**Oryza sativa Os07g0198300, Os07g0198300 protein**

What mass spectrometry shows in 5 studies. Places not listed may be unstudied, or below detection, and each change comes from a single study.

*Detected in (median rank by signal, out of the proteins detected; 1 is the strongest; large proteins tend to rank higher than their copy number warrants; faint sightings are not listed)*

* seedling	rank 1500 of 4200 (1 study)
* shoot	rank 1600 of 4300 (1 study)
* shoot (Oryza sativa with Rhizoctonia solani)	rank 1600 of 4300 (1 study)
* leaf	rank 2400 of 7500 (3 studies, 1500 to 3500)

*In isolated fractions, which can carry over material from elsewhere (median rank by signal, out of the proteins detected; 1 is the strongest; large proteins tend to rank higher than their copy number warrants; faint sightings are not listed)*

* shoot, extracellular vesicles	rank 140 of 3900 (1 study)
* shoot, extracellular vesicles (Oryza sativa with Rhizoctonia solani)	rank 170 of 3300 (1 study)

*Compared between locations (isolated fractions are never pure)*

* Oryza sativa; seed vs leaf: 2-fold lower (n=3)